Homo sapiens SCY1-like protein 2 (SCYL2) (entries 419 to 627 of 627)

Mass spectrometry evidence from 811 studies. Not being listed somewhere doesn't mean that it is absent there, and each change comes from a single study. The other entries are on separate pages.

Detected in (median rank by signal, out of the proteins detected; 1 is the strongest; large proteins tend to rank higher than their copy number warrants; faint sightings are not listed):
- granulosa cells  no. 3100 of 5200 (2 studies, 2300 to 4000)
- MKL-1 cells (Homo sapiens with Merkel cell polyomavirus)  no. 2700 of 3900 (1 study)
- H1299 cells  no. 3800 of 7500 (2 studies, 3400 to 4200)
- iPSC-derived midbrain dopaminergic neurons  no. 3600 of 6800 (2 studies, 2800 to 4400)
- 22Rv1 cells  no. 3500 of 6300 (4 studies, 2500 to 4000)
- brain microvascular endothelial cells  no. 3200 of 5300 (3 studies, 3000 to 4000)
- MD55A3 cells  no. 3900 of 7700 (1 study)
- nasal epithelium ALI culture  no. 2900 of 4300 (1 study)
- transplanted colon organoids  no. 3600 of 6700 (1 study)
- iPSC-derived cardiac cells  no. 3700 of 6800 (1 study)
- pancreas  no. 3500 of 6300 (2 studies, 2900 to 4200)
- ovarian carcinoma  no. 2900 of 4400 (1 study)
- SD-1 cells  no. 3400 of 5700 (1 study)
- RCC4 cells  no. 3500 of 6300 (1 study)
- hepatocytes  no. 3200 of 5100 (1 study)
- kidney tubules  no. 3100 of 5000 (1 study)
- hESC-derived organoids  no. 3800 of 7200 (1 study)
- coronary artery endothelial cells  no. 3100 of 4800 (2 studies, 3000 to 3200)
- microglia  no. 3800 of 7200 (1 study)
- tonsil  no. 3200 of 5000 (1 study)
- tumor pericytes  no. 3300 of 5600 (1 study)
- nasal epithelium ALI culture (Homo sapiens with Severe acute respiratory syndrome coronavirus 2)  no. 2900 of 4300 (1 study)
- melanoma cells  no. 3900 of 7400 (1 study)
- LS174T cells  no. 3500 of 6000 (1 study)
- KG-1 cells  no. 3500 of 6000 (1 study)
- liver  no. 3300 of 5400 (7 studies, 2600 to 3700)
- cancer cell lines  no. 3800 of 6900 (2 studies, 3600 to 3900)
- astrocytes (Homo sapiens with Severe acute respiratory syndrome coronavirus 2)  no. 3400 of 5600 (1 study)
- QBI-293 cells  no. 3800 of 7000 (1 study)
- DU145 cells  no. 3600 of 6200 (2 studies, 2900 to 4300)
- 1BR3-hTERT cells  no. 3900 of 7400 (1 study)
- HUVEC-CS cells  no. 3500 of 5900 (1 study)
- SK-N-BE(2) cells  no. 3700 of 6600 (2 studies)
- oral squamous cell carcinoma  no. 3100 of 4600 (1 study)
- astrocytes (Homo sapiens with Human immunodeficiency virus 1 with Severe acute respiratory syndrome coronavirus 2)  no. 3400 of 5600 (1 study)
- HK-2 cells (Homo sapiens with Severe acute respiratory syndrome coronavirus 2)  no. 3000 of 4300 (1 study)
- KMS-34 cells  no. 3200 of 4700 (1 study)
- OCI-AML2 cells  no. 3600 of 6100 (1 study)
- myotubes  no. 3200 of 4800 (1 study)
- iPSC-derived cardioids  no. 3100 of 4600 (1 study)
- DKFZ-BT40 cells  no. 3500 of 5600 (1 study)
- memory T cells  no. 3500 of 5500 (1 study)
- exocrine pancreas  no. 3500 of 5800 (2 studies, 3000 to 4100)
- H4 cells  no. 3300 of 5100 (1 study)
- pelvis  no. 3400 of 5400 (1 study)
- low-grade serous ovarian carcinoma cell lines  no. 3500 of 5500 (1 study)
- cultured adipocytes  no. 3600 of 6000 (1 study)
- sperm  no. 3900 of 6800 (2 studies, 3200 to 4600)
- Merkel cell carcinoma xenograft tumor (Homo sapiens with Mus musculus)  no. 4900 of 11000 (1 study)
- jejunal enterocytes  no. 3700 of 6200 (1 study)
- CD8+ CAR-T cells  no. 3800 of 6400 (1 study)
- KCNR cells  no. 4500 of 8700 (1 study)
- AMO-1 cells  no. 3500 of 5300 (1 study)
- EOL-1 cells  no. 3700 of 5900 (1 study)
- hippocampal graft (Homo sapiens with Mus musculus)  no. 4200 of 7600 (1 study)
- perirhinal cortex  no. 3400 of 4900 (1 study)
- blastocyst  no. 3700 of 5800 (1 study)
- PL-21 cells  no. 3700 of 5700 (1 study)
- articular chondrocytes  no. 4200 of 7200 (1 study)
- SK-N-BE(2) cells (Homo sapiens with Human alphaherpesvirus 3)  no. 3700 of 5600 (1 study)
- OPM-2 cells  no. 4400 of 8100 (1 study)
- mobilized peripheral blood CD34+ cells  no. 4500 of 8300 (1 study)
- A-498 cells  no. 4300 of 7400 (1 study)
- craniopharyngioma  no. 3600 of 5300 (1 study)
- interventricular septum  no. 3700 of 5400 (1 study)
- ME-1 cells  no. 3800 of 5800 (1 study)
- UM-UC-3 cells  no. 3600 of 5200 (1 study)
- DKFZ-BT66 cells  no. 3800 of 5700 (1 study)
- naive T cells  no. 3700 of 5400 (1 study)
- pancreatic islets  no. 3900 of 5800 (2 studies, 3000 to 4700)
- vertebra  no. 3800 of 5700 (1 study)
- LP-1 cells  no. 4600 of 8100 (1 study)
- exocrine pancreas parenchyma  no. 3900 of 5900 (1 study)
- thoracic aorta  no. 4300 of 6800 (1 study)
- breast  no. 4300 of 6600 (2 studies, 4100 to 4500)
- PLB-985 cells  no. 4100 of 5900 (1 study)
- jejunal enteroids  no. 4400 of 6700 (1 study)
- jejunal mucosa  no. 4300 of 6400 (1 study)
- myocardium  no. 4200 of 6000 (1 study)
- OV231 cells  no. 4600 of 7200 (1 study)
- pericytes  no. 4300 of 6500 (1 study)
- lung adenocarcinoma cells  no. 4600 of 7100 (2 studies, 3700 to 5400)
- SK-MEL-2 cells  no. 4400 of 6600 (1 study)
- BE(2)-C cells  no. 4700 of 7400 (1 study)
- skin tumor  no. 4400 of 6500 (1 study)
- metastatic pancreatic ductal adenocarcinoma tumor  no. 4600 of 7000 (1 study)
- IMR-90 cells  no. 4800 of 7500 (1 study)
- N/TERT-1 keratinocytes  no. 4600 of 6900 (1 study)
- valve interstitial cells  no. 5300 of 7600 (1 study)

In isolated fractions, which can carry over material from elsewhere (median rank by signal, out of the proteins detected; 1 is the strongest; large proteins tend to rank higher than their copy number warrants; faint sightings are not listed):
- fibroblasts, organelles  no. 1100 of 6700 (1 study)
- fibroblasts, organelles (Homo sapiens with Murine respirovirus)  no. 1100 of 6700 (1 study)
- A549 cells, early endosomes (Homo sapiens with Influenza A virus)  no. 1800 of 7400 (1 study)
- iPSC-derived cardiac fibroblast matrix, decellularized extracellular matrix  no. 1600 of 5700 (1 study)
- Huh7 cells, cytoplasm  no. 1600 of 5700 (1 study)

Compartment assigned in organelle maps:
- cytosol, including cytoskeleton  U251 cells
- actin cytoskeleton  HEK293 cells
- cytosol  SGBS preadipocytes

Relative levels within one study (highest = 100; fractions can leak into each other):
- HT-29 cells 100, RKO cells 87, induced pluripotent stem cells 57
- UT-7 cells 100, SET-2 cells 97, HEL92.1.7 cells 80, ML-2 cells 68, down to MM1 cells 23
- BE-13 cells 100, TALL-104 cells 91, RPMI-8402 cells 84, PEER cells 80, down to TANOUE cells 40
- COR-L24 cells 100, TT cells 83, KYSE-270 cells 34, SU.86.86 cells 34
- Huh7 cells 100, PLC/PRF/5 cells 75, Hep3B cells 54, SNU-182 cells 53, down to HepG2 cells 37
- HPAC cells 100, PANC-1 cells 74, Panc 10.05 cells 64, MIA PaCa-2 cells 59, down to SW1990 cells 40
- Huh7 cells 100, PLC/PRF/5 cells 74, Hep3B cells 54, SNU-182 cells 53, down to HepG2 cells 37

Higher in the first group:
- human A673 Ewing sarcoma cells with doxycycline-inducible EWSR1-FLI1 shRNA | doxycycline-induced EWSR1-FLI1 knockdown vs untreated | 1.6-fold (n=3)
- adrenal gland tissue from children | adrenocortical tumour vs normal adrenal tissue | 1.5-fold (n=32)
- surgically resected breast tissue from patients with triple-negative breast cancer | triple-negative breast tumor vs matched adjacent non-tumor tissue | 1.7-fold (n=9)
- human Calu-3 cells | SARS-CoV-2 infection (24 h) vs mock | 1.5-fold (n=3)
- primary chronic lymphocytic leukemia B cells from peripheral blood of patients, cultured ex vivo | 24 h after BCR stimulation vs before stimulation | 2-fold (n=6)
- primary chronic lymphocytic leukemia B cells from peripheral blood of patients, cultured ex vivo | 48 h after BCR stimulation vs before stimulation | 1.8-fold (n=6)
- embryoid bodies differentiated from human HS980 embryonic stem cells vs human HS980 embryonic stem cells | embryoid body differentiation vs undifferentiated stem cells | 1.6-fold (n=3)
- human EW-7 Ewing sarcoma cells with doxycycline-inducible EWSR1-FLI1 shRNA | doxycycline-induced EWSR1-FLI1 knockdown vs untreated | 3.3-fold (n=3)
- human hiPSC-derived Ngn2-induced neurons vs human hiPSCs | Ngn2-induced neurons (18 days) vs hiPSCs | 1.8-fold (n=2)
- H9 human embryonic stem cells differentiating into induced neurons by NGN2 induction | day 1 vs day 0 of neuronal differentiation | 1.3-fold (n=2)
- H9 human embryonic stem cells differentiating into induced neurons by NGN2 induction | day 8 vs day 0 of neuronal differentiation | 1.3-fold (n=2)
- H9 human embryonic stem cells differentiating into induced neurons by NGN2 induction | day 10 vs day 0 of neuronal differentiation | 1.3-fold (n=2)
- H9 human embryonic stem cells differentiating into induced neurons by NGN2 induction | day 12 vs day 0 of neuronal differentiation | 1.4-fold (n=2)
- human induced pluripotent stem cells 201B7 vs human dermal fibroblasts HDF1388 in culture | iPSC 201B7 vs parental dermal fibroblasts | 1.6-fold (n=3)
- human induced pluripotent stem cells differentiated into keratinocytes in culture | day 17 of differentiation vs day 0 | 1.7-fold (n=5)
- liver tissue from patients with hepatocellular carcinoma | hepatocellular carcinoma tumor vs adjacent non-tumor tissue | 2.1-fold (n=124)
- liver tissue of hepatocellular carcinoma patients | hepatocellular carcinoma tumor vs matched adjacent non-tumor tissue | 1.8-fold (n=8)
- human MCF-7 breast cancer cells | FGF2 (24 h) vs control | 1.7-fold (n=3)
- human MCF-7 breast cancer cells | FGF4 (24 h) vs control | 1.9-fold (n=3)
- human PC3 prostate cancer cells vs human RWPE-1 benign prostate epithelial cells | PC3 prostate cancer cells vs benign RWPE-1 cells, both in MEM | 1.7-fold (n=3)
- human RD-ES Ewing sarcoma cells with doxycycline-inducible EWSR1-FLI1 shRNA | doxycycline-induced EWSR1-FLI1 knockdown vs untreated | 2-fold (n=3)
- human ReNcell neural stem cells differentiated into neurons | day 3 vs day 0 of neuronal induction, 2D culture | 1.4-fold (n=2)
- human ReNcell neural stem cells differentiated into neurons | day 8 vs day 0 of neuronal induction, 2D culture | 1.3-fold (n=2)
- human ReNcell neural stem cells differentiated into neurons | day 18 vs day 0 of neuronal induction, 2D culture | 1.6-fold (n=2)
- human VCaP prostate cancer cells after 2 days in hormone-deprived medium | 1 nM R1881 for 28 h vs DMSO | 1.6-fold (n=3)

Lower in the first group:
- human 22Rv1 prostate cancer cells | PeS-9 (4 µM, 4 h) vs DMSO vehicle | 3.6-fold (n=3)
- human A549 lung carcinoma cells | PRDX6 knockdown vs control siRNA | quantified only in Control (n=3)
- primary human brain astrocytes cultured from healthy cortical tissue | SARS-CoV-2 infection vs mock | 1.3-fold (n=3)
- primary human brain astrocytes cultured from healthy cortical tissue | HIV-1 and SARS-CoV-2 co-infection vs mock | 1.4-fold (n=3)
- human CHLA-25 Ewing sarcoma cells with doxycycline-inducible EWSR1-ERG shRNA | doxycycline-induced EWSR1-ERG knockdown vs untreated | 1.6-fold (n=3)
- 10-week cortical organoids differentiated from human induced pluripotent stem cells vs human induced pluripotent stem cells (UCLiOO017-A-1 line) | cortical organoids (BrainPhys medium) vs undifferentiated iPSCs | 2-fold (n=3)
- human HepG2 cells | simvastatin (25 µM, 48 h) vs vehicle control | quantified only in control (n=3, technical repeats)
- human Ff-I01 iPSCs differentiated into hepatocyte-like cells in 2D culture | day 7 of differentiation vs day 0 iPSCs | 1.6-fold (n=3)
- human K029A melanoma cells | chronic BRAF-inhibitor resistant vs parental, both DMSO-treated | 1.5-fold (n=3)
- human K562 chronic myeloid leukemia cells and their imatinib-resistant derivative ImR | imatinib-resistant ImR vs parental K562, both drug-free | 1.3-fold (n=4)
- human PaTu-8902 pancreatic cancer cells | 500 nM brequinar (7 days) vs DMSO | 1.7-fold (n=3)
- human PaTu-8902 pancreatic cancer cells | 5 uM brequinar (7 days) vs DMSO | 1.5-fold (n=3)
- human ReNcell neural stem cells differentiated into neurons | day 8 vs day 0 of neuronal induction, 3D culture | 1.3-fold (n=2)
- human ReNcell neural stem cells differentiated into neurons | day 18 vs day 0 of neuronal induction, 3D culture | 1.5-fold (n=2)
- human RH-1 Ewing sarcoma cells with doxycycline-inducible EWSR1-FLI1 shRNA | doxycycline-induced EWSR1-FLI1 knockdown vs untreated | 1.8-fold (n=3)

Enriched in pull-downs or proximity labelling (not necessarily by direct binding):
- streptavidin pull-downs from human 16HBE bronchial epithelial cells | CAR-BirA BioID vs control construct | 26-fold (n=4)
- streptavidin pull-downs from human A2780 ovarian cancer cells expressing mycBirA* | mycBirA*-Rab11a vs mycBirA* alone | quantified only in Rab11a (n=4)
- streptavidin pull-downs from human A2780 ovarian cancer cells expressing mycBirA* | mycBirA*-Rab25 vs mycBirA* alone | quantified only in Rab25 (n=4)
- co-immunoprecipitates from transfected human cells | IL-12alpha co-IP vs empty vector, both UV-irradiated | 3.4-fold (n=3)
- co-immunoprecipitates from transfected human cells | IL-23alpha co-IP vs empty vector, both UV-irradiated | 2.9-fold (n=3)
- Sid-bait resin pull-downs from human cultured cells | Sid bait pull-down vs resin without bait, untreated cells | 4.7-fold (n=3)
- Sid-bait resin pull-downs from human cultured cells | Sid bait pull-down vs resin without bait, monensin-treated cells | 3.9-fold (n=3)
- streptavidin pull-downs of biotinylated proteins from human HCT116 cells expressing endogenous miniTurbo fusions | TOM20-miniTurbo BioID vs CPT1A-miniTurbo BioID control | 3.3-fold (n=2)
- co-immunoprecipitations from human HEK293 cells | PLPBP co-immunoprecipitation vs control IgG | quantified only in PLPBP IP (n=4)
- streptavidin pull-downs from human Flp-In T-REx HEK293 cells expressing BirA* fusion proteins, treated with tetracycline and biotin | EPHB6-BirA*-FLAG pull-down vs YFP-BirA*-FLAG control | 6.3-fold (n=3)
- streptavidin pull-downs of APEX2-biotinylated proteins from human HEK293 Flp-In cells | DOR-APEX2 pull-down vs cytoplasmic GFP-APEX2 pull-down, both with non-targeting siRNA | 2.1-fold (n=3)
- streptavidin pull-downs of biotinylated proteins from human HEK293 DPP9 knockout Flp-In T-REx cells | HA-miniTurboID-DPP9 pull-down vs DPP9 knockout cells without bait | quantified only in mTB-DPP9 bait (n=3)
- streptavidin pull-downs of biotinylated proteins from human HEK293 DPP9 knockout Flp-In T-REx cells | HA-miniTurboID-DPP9 S730A pull-down vs cells without bait, both with thapsigargin | quantified only in mTB-DPP9 S730A bait (n=2)
- GlcNAz click-chemistry pull-downs from human HEK293T cells | GlcNAz labeling vs no GlcNAz | 5.6-fold (n=3)
- BioID streptavidin pull-downs from human HEK293T cells | TRMT112-BirA* pull-down vs BirA* alone | 3.2-fold (n=5)
- streptavidin pull-downs of biotinylated proteins from human HEK-293T cells transduced with lentiviral constructs | TurboID::SQSTM1 pull-down vs TurboID alone | 3.9-fold (n=4)
- BioID2 streptavidin pull-downs from human HEK293T cells | BioID2-LRRK2 pull-down vs BioID2 tag alone | 6.2-fold (n=9)
- anti-FLAG pull-downs from human HKE3 colon cancer cells | FLAG-BAD pull-down vs empty vector pull-down | 13-fold (n=6)
- centrosome-bait immunoprecipitates from iPSC-derived human neural stem cells (day 15) | CDK5RAP2 pull-down vs no-antibody control, DMSO-treated | quantified only in CDK5RAP2 DMSO (n=4)
- streptavidin pull-downs of biotinylated proteins from human Jurkat T cells | Kv1.3-TurboID fusion pull-down vs non-TurboID control pull-down | quantified only in Kv1.3-TurboID (n=3)
- streptavidin pull-downs of biotin-labelled proteins from MALT1-knockout Jurkat cells reconstituted with UltraID constructs | UltraID-MALT1 wild type vs UltraID-P2A-MALT1 control | 19-fold (n=3)
- avidin pull-downs of biotinylated proteins from human MDA-MB-231 breast cancer cells stably expressing BirA* fusions, grown on gelatin with biotin | DeltaPX-Tks5-BirA* pull-down vs BirA* alone pull-down | 2-fold (n=2)
- streptavidin pull-downs from human NB4 promyelocytic leukemia cells differentiated with ATRA for 7 days | BirA-KINDLIN3 vs wild type, both with biotin | quantified only in BirA-KINDLIN3 + biotin (n=3)
- streptavidin pull-downs of biotinylated proteins from human U87-MG cells expressing doxycycline-induced MX2 constructs with TurboID | MX2-TurboID fusion vs TurboID released from MX2 (T2A control), no interferon | 8.4-fold (n=4)
- streptavidin pull-downs of biotinylated proteins from human U87-MG cells expressing doxycycline-induced MX2 constructs with TurboID | MX2-TurboID fusion vs TurboID released from MX2 (T2A control), both infected with HSV-1 | 9.2-fold (n=4)

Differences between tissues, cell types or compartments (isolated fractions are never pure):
- Homo sapiens A549 cells | late vs early endosomes, infected without amphotericin B | 1.5-fold lower (n=3)
- extracellular vesicles isolated by density gradient from postmortem brain tissue of individuals with Alzheimer's disease | density fraction 8 vs fraction 1 | 2.8-fold higher (n=5)
- Homo sapiens CD4+ T cells | nucleus vs cytosol, resting cells | 2.4-fold lower (n=3)
- Homo sapiens CD4+ T cells | membrane/organelle fraction vs cytosol, resting cells | 1.4-fold lower (n=3)
- conditioned medium of human DiFi colorectal cancer cells | supermeres vs extracellular vesicle pellet, 2D culture | quantified only in Supermere 2D (n=3)
- Homo sapiens | fibroblasts vs iPSCs | 1.3-fold higher (n=3)
- Homo sapiens | foreskin fibroblasts vs H9 embryonic stem cells | 1.4-fold higher (n=3)
- Homo sapiens | foreskin fibroblasts vs HS980 embryonic stem cells | 1.5-fold higher (n=3)
- human HEK293T cells expressing cleavable epitope-tagged REEP5 | microsomes vs cell lysate | 1.6-fold lower (n=3)
- Homo sapiens | HT-29 cells vs iPSCs | 1.7-fold higher (n=3)
- human neural stem cells | nucleus vs whole cell input | 1.7-fold lower (n=4)
- human neural stem cells | nucleus vs cytosol | 1.7-fold lower (n=4)
- Homo sapiens | hSYN1::dTomato+ neurons vs SOX2::EGFP+ progenitors at day 60 | 1.3-fold higher (n=3)
- Homo sapiens | hSYN1::dTomato+ neurons vs SOX2::EGFP+ progenitors at day 90 | 1.3-fold higher (n=3)
- Homo sapiens | RKO cells vs iPSCs | 1.5-fold higher (n=3)

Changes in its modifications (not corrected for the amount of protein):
- S622 phosphorylation (Q6P3W7): human BT-474 cells | 10% serum (10 min) vs untreated | 6.2-fold lower (n=4)
- S622 phosphorylation (Q6P3W7): human cardiac myocytes (HCM) in culture | 10% serum (10 min) vs untreated | 3.3-fold lower (n=4)
- S622 phosphorylation (Q6P3W7): human retinal pigment epithelial cells | USP7 inhibitor (2 h) vs untreated | 1.4-fold higher (n=3)
- S622 phosphorylation (Q6P3W7): human retinal pigment epithelial cells | okadaic acid vs untreated | 2.1-fold higher (n=3)
- S677 phosphorylation (Q6P3W7): human BL-2 Burkitt lymphoma cells | 30 min anti-IgM stimulation vs unstimulated, both with DMSO solvent | 1.8-fold higher (n=2)
- S677 phosphorylation (Q6P3W7): washed blood platelets from healthy adult volunteers | CRP-XL (10 µg/ml, 5 min) vs resting | 4.1-fold higher (n=5)
- S677 phosphorylation (Q6P3W7): human cardiac myocytes (HCM) in culture | 10% serum (10 min) vs untreated | 1.8-fold higher (n=4)
- S677 phosphorylation (Q6P3W7): human HaCaT cells | 10% serum (10 min) vs untreated | 1.7-fold higher (n=4)
- S677 phosphorylation (Q6P3W7): left ventricle myocardium of adult humans | advanced heart failure vs non-failing control | 2.1-fold lower (n=8)
- S677 phosphorylation (Q6P3W7): human hepatocellular carcinoma cells, phosphopeptide-enriched | glucagon vs vehicle | 3.3-fold higher (n=4)
- S677 phosphorylation (Q6P3W7): human HMEC-1 microvascular endothelial cells | calcium ionophore-derived EVs (30 min) vs PBS | 1.7-fold higher (n=3)
- S677 phosphorylation (Q6P3W7): human liver cancer cells | PIM3 overexpression vs control | 1.9-fold higher (n=3)
- S677 phosphorylation (Q6P3W7): human MCF7 breast cancer cells | tamoxifen-resistant (TAMR) vs parental, both serum-starved and unstimulated | 3.4-fold higher (n=3)
- S677 phosphorylation (Q6P3W7): human MIA PaCa-2 cells | 10% serum (10 min) vs untreated | 1.9-fold higher (n=4)
- S677 phosphorylation (Q6P3W7): human OVCAR5 ovarian cancer cells | cisplatin for 24 h vs untreated, V5-CT45 cells | 2.6-fold lower (n=4)
- S677 phosphorylation (Q6P3W7): human PANC-1 pancreatic carcinoma cells | vvDD-IL2 vaccinia virus infection vs mock | 2-fold lower (n=4)
- S677 phosphorylation (Q6P3W7): human retinal pigment epithelial cells | USP7 inhibitor (2 h) vs untreated | 1.5-fold higher (n=3)
- S677 phosphorylation (Q6P3W7): human retinal pigment epithelial cells | okadaic acid vs untreated | 1.7-fold higher (n=3)
- S677 phosphorylation (Q6P3W7): human RPE-1 retinal pigment epithelial cells | DYRK1A(WT)-SFB overexpression vs parental | 1.5-fold higher (n=4)
- S677 phosphorylation (Q6P3W7): human skin-derived mast cells cultured from skin | SCF (8 min) vs untreated | 3.5-fold higher (n=3)
- S677 phosphorylation (Q6P3W7): human SW-480 colorectal adenocarcinoma cells | LB-100 (4 µM, 12 h) vs untreated | 3.5-fold higher (n=4)
- T679 phosphorylation (Q6P3W7): human retinal pigment epithelial cells | USP7 inhibitor (2 h) vs untreated | 1.5-fold higher (n=3)
- T679 phosphorylation (Q6P3W7): human retinal pigment epithelial cells | okadaic acid vs untreated | 1.8-fold higher (n=3)
- T708 phosphorylation (Q6P3W7): human SW-480 colorectal adenocarcinoma cells | LB-100 (4 µM, 12 h) vs untreated | quantified only in LB-100 (n=4)
- T810 phosphorylation (Q6P3W7): human BT-474 cells | 10% serum (10 min) vs untreated | 24-fold lower (n=4)